== Metabolites identified in pooled tissues of the fern Nephrolepis auriculata ==

Nephrolepis auriculata is a sword fern, a vascular plant that reproduces by spores and has no seeds or flowers. Tissues from several parts of the plant were combined and analysed by liquid chromatography with tandem mass spectrometry. Compounds were named by matching their fragment spectra to reference libraries, so the list covers only a small part of what the plant contains.

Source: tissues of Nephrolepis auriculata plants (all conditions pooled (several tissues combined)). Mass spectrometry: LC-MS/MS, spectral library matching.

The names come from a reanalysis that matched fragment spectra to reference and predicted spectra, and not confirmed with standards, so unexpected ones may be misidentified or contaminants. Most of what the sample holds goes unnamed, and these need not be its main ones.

4-Oxododecanedioic acid
5'-Methylthioadenosine
Afzelechin
Choline
Epigallocatechin
Jasmonic acid
Loliolide
Lumichrome
N-Acetylphenylalanine
N-Acetyltryptophan
N-Caffeoyltryptophan
N-Coumaroyltyrosine
N6-Threonylcarbamoyladenosine
Pantothenic acid
Phenylalanine
Phosphocholine
Riboflavin
Tryptophan

The flavan-3-ols afzelechin and epigallocatechin are building blocks of condensed tannins, which are common in ferns. Phenolic acids conjugated to amino acids, such as N-caffeoyltryptophan and N-coumaroyltyrosine, appear next to the stress hormone jasmonic acid and loliolide, a breakdown product of carotenoids. Lumichrome is a light-driven breakdown product of riboflavin, so it may partly form after sampling.